**REV1-depleted versus mock-depleted Xenopus laevis egg extract: proteins on UV-damaged sperm chromatin**

UV-C-irradiated sperm chromatin was incubated in non-licensing Xenopus laevis egg extract that was immunodepleted of REV1 or mock-depleted. Chromatin-bound proteins were then compared. REV1 is a translesion synthesis scaffold that binds the other Y-family polymerases and the extension polymerase zeta (REV3L with REV7).

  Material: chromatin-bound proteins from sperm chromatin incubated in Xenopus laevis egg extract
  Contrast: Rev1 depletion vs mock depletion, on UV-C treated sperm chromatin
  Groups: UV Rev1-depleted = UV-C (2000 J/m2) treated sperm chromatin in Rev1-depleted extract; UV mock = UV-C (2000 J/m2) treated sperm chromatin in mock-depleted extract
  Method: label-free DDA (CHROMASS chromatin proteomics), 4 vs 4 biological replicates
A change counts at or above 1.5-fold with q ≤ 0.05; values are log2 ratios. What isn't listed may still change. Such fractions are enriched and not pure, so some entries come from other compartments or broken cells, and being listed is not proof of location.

Of 1159 proteins tested, 30 were higher and 49 lower in “UV Rev1-depleted” than in “UV mock”.

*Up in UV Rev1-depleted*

| Gene | Name | Log2 fold change | Same direction in |
| --- | --- | --- | --- |
| rnf168 | E3 ubiquitin-protein ligase rnf168 | +2.1 | 4/4 |
| rnf168.S | E3 ubiquitin-protein ligase RNF168 | +2.0 | 4/4 |
| tp53bp1.L | TP53-binding protein 1 isoform X2 | +1.8 | 4/4 |
| wrnip1 | Werner helicase interacting protein 1 | +1.6 | 4/4 |
| tp53bp1 | p53-binding protein 1 | +1.4 | 4/4 |
| polh | DNA-directed DNA polymerase eta | +1.3 | 4/4 |
| knop1.L | lysine-rich nucleolar protein 1 isoform X2 | +1.3 | 4/4 |
| paxip1 | PAX-interacting protein 1 | +1.1 | 4/4 |
| vdac2 | Non-selective voltage-gated ion channel VDAC2 | +1.0 | 4/4 |
| wdhd1 | WD repeat and HMG-box DNA-binding protein 1 | +1.0 | 4/4 |
| npat.S | protein NPAT isoform X1 | +1.0 | 4/4 |
| 53BP1 | 53BP1 protein | +1.0 | 4/4 |
| dek.L | DEK proto-oncogene L homeolog | +0.9 | 4/4 |
| vdac1 | Voltage-dependent anion-selective channel protein 1 | +0.9 | 4/4 |
| vdac3 | Voltage-dependent anion-selective channel protein 3 | +0.9 | 4/4 |
| LOC108710980 | BRCA1-A complex subunit RAP80 | +0.9 | 4/4 |
| brcc3 | Lys-63-specific deubiquitinase BRCC36 | +0.9 | 4/4 |
| nktr.S | NK-tumor recognition protein isoform X1 | +0.8 | 4/4 |
| hmgb3.L | Hmgb3-prov protein | +0.8 | 4/4 |
| MGC52578 | MGC52578 protein | +0.8 | 4/4 |
| ercc6l.L | DNA excision repair protein ERCC-6-like | +0.8 | 4/4 |
| eif2s3 | Protein-synthesizing GTPase | +0.7 | 4/4 |
| znf250.S | zinc finger protein 658 isoform X5 | +0.7 | 4/4 |
| hmgb2 | MGC52825 protein | +0.7 | 4/4 |
| prim2.S | DNA primase large subunit | +0.7 | 4/4 |
| pagr1 | Uncharacterized protein LOC779241 isoform X1 | +0.6 | 4/4 |
| prim1 | DNA primase | +0.6 | 4/4 |
| tpr | Nucleoprotein TPR | +0.6 | 4/4 |
| pola2.L | DNA polymerase alpha subunit B | +0.6 | 4/4 |
| rbmx.L | RNA-binding motif protein, X chromosome-like | +0.6 | 4/4 |

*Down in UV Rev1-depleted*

| Gene | Protein name | Log2 fold change | Same direction in |
| --- | --- | --- | --- |
| polk | DNA polymerase kappa | -4.7 | 3/3 |
| flnb.L | filamin-B isoform X4 | -3.8 | 3/3 |
| coro1c.S | Coronin | -2.6 | 3/3 |
| actb | Actin, cytoplasmic 1 | -2.1 | 4/4 |
| LOC108699999 | filamin-A isoform X3 | -2.1 | 4/4 |
| LOC108714167 | anillin-like isoform X7 | -2.1 | 4/4 |
| LOC108704467 | filamin-A isoform X4 | -2.0 | 4/4 |
| cbx1 | MGC84435 protein | -1.8 | 4/4 |
| ctbp2 | C-terminal-binding protein 2 | -1.7 | 4/4 |
| blm | RecQ-like DNA helicase BLM | -1.7 | 3/3 |
| lima1 | LIM domain and actin binding 1 L homeolog | -1.6 | 4/4 |
| snrpd1 | Small nuclear ribonucleoprotein Sm D1 | -1.6 | 2/2 |
| LOC108698239 | protein SCAI | -1.5 | 4/4 |
| actg1 | Actin, cytoplasmic 2 | -1.4 | 4/4 |
| smc5 | Structural maintenance of chromosomes protein 5 | -1.3 | 4/4 |
| pa2g4 | ErbB3-binding protein 1 | -1.2 | 3/3 |
| psmb3 | Proteasome subunit beta | -1.1 | 4/4 |
| erh | Enhancer of rudimentary homolog | -1.0 | 4/4 |
| LOC100127332 | Proteasome subunit beta | -1.0 | 4/4 |
| tlk1.L | serine/threonine-protein kinase tousled-like 1 | -1.0 | 4/4 |
| dcaf17 | DDB1 and CUL4 associated factor 17 L homeolog | -1.0 | 4/4 |
| top3a.L | DNA topoisomerase | -0.9 | 4/4 |
| capza1 | F-actin-capping protein subunit alpha-1 | -0.9 | 2/2 |
| pold2 | DNA polymerase delta subunit 2 | -0.9 | 4/4 |
| krt8.1.L | keratin, type II cytoskeletal 8-like | -0.9 | 4/4 |
| med11 | Mediator of RNA polymerase II transcription subunit 11 | -0.8 | 4/4 |
| eif6 | Eukaryotic translation initiation factor 6 | -0.8 | 4/4 |
| psma7-b/psma7-a | Proteasome subunit alpha type-7-B | -0.8 | 4/4 |
| krt19 | MGC83069 protein | -0.8 | 4/4 |
| slf2.L | SMC5-SMC6 complex localization factor protein 2-like | -0.8 | 4/4 |
| act2/act3/actc1 | Actin, alpha skeletal muscle 2 | -0.8 | 4/4 |
| kif4 | Chromosome-associated kinesin KIF4 | -0.7 | 4/4 |
| thrap3 | thyroid hormone receptor-associated protein 3 isoform X5 | -0.7 | 4/4 |
| cdk9-b | Cyclin-dependent kinase 9-B | -0.7 | 4/4 |
| smc6 | Structural maintenance of chromosomes protein 6 | -0.7 | 4/4 |
| ctbp1 | C-terminal-binding protein 1 | -0.7 | 4/4 |
| tbl1xr1-a/tbl1xr1-b | F-box-like/WD repeat-containing protein TBL1XR1-A | -0.7 | 4/4 |
| rad51-a | DNA repair protein RAD51 homolog A | -0.6 | 4/4 |
| cdk9-a | Cyclin-dependent kinase 9-A | -0.6 | 4/4 |
| slf1.L | SMC5-SMC6 complex localization factor protein 1 isoform X1 | -0.6 | 4/4 |
| nsmce1 | Non-structural maintenance of chromosomes element 1 homolog | -0.6 | 4/4 |
| nsmce2 | E3 SUMO-protein ligase NSE2 | -0.6 | 4/4 |
| nsmce4a | Non-structural maintenance of chromosomes element 4 | -0.6 | 4/4 |
| ints12.L | Integrator complex subunit 12 | -0.6 | 4/4 |

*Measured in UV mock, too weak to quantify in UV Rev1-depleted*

| Gene name | Protein | Replicates detected |
| --- | --- | --- |
| mad2l2 | Mitotic spindle assembly checkpoint protein MAD2B | 4/4 |
| rev3l | DNA polymerase zeta catalytic subunit | 4/4 |
| rev1.L | DNA repair protein REV1 | 4/4 |
| znf217 | LOC398381 protein | 4/4 |
| dbn1 | drebrin isoform X7 | 4/4 |

REV1 and the polymerase zeta subunits REV3L and REV7 (MAD2L2) are not detected on chromatin from REV1-depleted extract, and Polk is also strongly reduced. REV1 depletion therefore also lowers Polk on chromatin, whether through co-depletion or loss of recruitment. Several cytoskeletal proteins (filamins, actins, coronin) are lower, which probably reflects variation in insoluble material pelleted with the chromatin. The four replicates per condition are parallel reactions, not independent extract preparations.